Title: Escherichia coli ygiQ UPF0313 protein YgiQ

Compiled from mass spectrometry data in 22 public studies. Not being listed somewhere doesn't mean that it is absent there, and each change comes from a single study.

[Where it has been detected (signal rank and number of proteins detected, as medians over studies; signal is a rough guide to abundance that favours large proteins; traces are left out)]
  cultured cells (Escherichia coli with Escherichia virus T7) [no. 880 of 2700 (1 study)]
  cultured cells (Escherichia coli with Escherichia phage hildybeyeler) [no. 890 of 2400 (1 study)]
  biofilm [no. 1100 of 2400 (1 study)]
  cultured cells [no. 1100 of 2100 (14 studies, middle half 840 to 1200)]

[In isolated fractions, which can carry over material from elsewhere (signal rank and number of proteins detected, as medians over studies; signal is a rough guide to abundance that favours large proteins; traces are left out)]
  cultured cells, 20S particles [no. 230 of 1100 (1 study)]
  cultured cells, 40S particles [no. 220 of 1000 (1 study)]
  cultured cells, membrane vesicles, gradient fraction 2 [no. 210 of 760 (1 study)]
  cultured cells, membrane vesicles, gradient fraction 10 [no. 300 of 1100 (1 study)]
  cultured cells, membrane vesicles [no. 390 of 1500 (1 study)]
  cultured cells, membrane vesicles, gradient fraction 11 [no. 500 of 1900 (1 study)]
  cultured cells, membrane vesicles, gradient fraction 8 [no. 510 of 2000 (1 study)]
  cultured cells, membrane vesicles, gradient fraction 7 [no. 600 of 2000 (1 study)]

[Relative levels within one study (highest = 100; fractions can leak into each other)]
  fractions of cultured cells: membrane vesicles, gradient fraction 2 100, membrane vesicles 80, membrane vesicles, gradient fraction 10 78, membrane vesicles, gradient fraction 11 75, down to membrane vesicles, gradient fraction 5 55

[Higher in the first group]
  Escherichia coli K-12 cells growing in LB; 45 min outgrowth vs stationary phase (0 min): 4.4-fold (n=2)
  Escherichia coli K-12 cells growing in LB; 90 min outgrowth vs stationary phase (0 min): 6.3-fold (n=2)
  Escherichia coli K-12 MG1655 cultures; lon E240K suppressor vs rnpA49 parent, both at 30 C: 1.5-fold (n=2)
  Escherichia coli K-12 MG1655 cultures; lon E240K suppressor vs rnpA49 parent, both at 40 C: 2.5-fold (n=2)
  Escherichia coli K-12 MG1655 cultures; 5x rnpA49 amplification vs rnpA49 parent, both at 40 C: 2-fold (n=2)

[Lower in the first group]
  uropathogenic Escherichia coli CFT073 cells grown in MOPS glucose minimal medium; fur deletion vs wild type, anaerobic growth: 5.3-fold (n=3)
  uropathogenic Escherichia coli CFT073 cells grown in MOPS glucose minimal medium; aerobic vs anaerobic growth, wild type: 1.8-fold (n=3)
  Escherichia coli K-12 MG1655 cells grown in MOPS glucose minimal medium; fur deletion vs wild type, anaerobic growth: 7.7-fold (n=3)
  Escherichia coli K-12 MG1655 cells grown in MOPS glucose minimal medium; fur deletion vs wild type, aerobic growth: 7.2-fold (n=3)
  Escherichia coli K-12 DH5α cells grown in M9LB medium; exponential phase vs lag phase: 1.8-fold (n=3)
  OOPS interphase (protein-RNA adducts) from UV-cross-linked Escherichia coli K-12 DH5α cells grown in M9LB medium; exponential phase vs lag phase: 1.8-fold (n=3)
  Escherichia coli K-12 MG1655 cells grown in Gutnick minimal medium and nitrogen-starved for 24 h; sdsR deletion vs wild type: 1.6-fold (n=3)
  Escherichia coli K-12 MG1655 cells grown in Gutnick minimal medium and nitrogen-starved for 24 h; hfq deletion vs wild type: 8-fold (n=3)
  Escherichia coli BLR(DE3) cells grown in Luria Bertani broth; stationary phase (22 h) vs exponential phase (3 h): 3-fold (n=5)
  soluble fraction of E. coli delta metC cells grown in minimal medium to stationary phase; Resc4 expression vs natural metC expression: quantified only in metC soluble (n=3)